== LOC107955090 (phosphoserine transaminase) in Gossypium hirsutum ==

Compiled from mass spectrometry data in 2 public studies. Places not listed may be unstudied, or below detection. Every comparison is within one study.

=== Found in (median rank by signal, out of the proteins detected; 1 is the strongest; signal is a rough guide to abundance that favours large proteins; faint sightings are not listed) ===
- pollen, tetrad stage; #120 of 4400 (1 study)
- pollen, uninucleate microspore stage; #200 of 4400 (1 study)
- mature pollen; #240 of 4400 (1 study)
- pollen, binucleate microspore stage; #300 of 4500 (1 study)
- pollen; #160 of 810 (1 study)
- leaf; #580 of 3000 (1 study)
- anther; #660 of 3100 (1 study)